Title: Chlamydomonas reinhardtii CHLRE_01g035350v5 enoyl-[acyl-carrier-protein] reductase

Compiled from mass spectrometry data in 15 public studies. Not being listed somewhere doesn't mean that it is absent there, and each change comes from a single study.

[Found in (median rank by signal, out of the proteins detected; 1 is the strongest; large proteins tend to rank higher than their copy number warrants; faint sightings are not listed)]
cultured cells	#950 of 2700 (15 studies, middle half 700 to 1200)

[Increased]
very low CO2 (24 h) vs high CO2, in wild type [Chlamydomonas reinhardtii CC-4349 cells grown photoautotrophically]: 1.5-fold (n=6)
very low CO2 (24 h) vs high CO2, in CP12 deletion mutant [Chlamydomonas reinhardtii CC-4349 cells grown photoautotrophically]: 1.9-fold (n=6)